Vitis vinifera VIT_00s0370g00020 Clathrin light chain [F6HWS4]

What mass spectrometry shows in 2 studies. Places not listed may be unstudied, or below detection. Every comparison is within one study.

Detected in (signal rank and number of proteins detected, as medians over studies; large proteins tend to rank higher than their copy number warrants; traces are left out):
• leaf petiole (Vitis vinifera with Grapevine red blotch virus)  rank 1000 of 4000 (1 study)
• leaf petiole  rank 1100 of 3900 (1 study)
• berry skin (Vitis vinifera with Vitis labrusca)  rank 510 of 820 (1 study)
• berry skin  rank 690 of 1000 (1 study)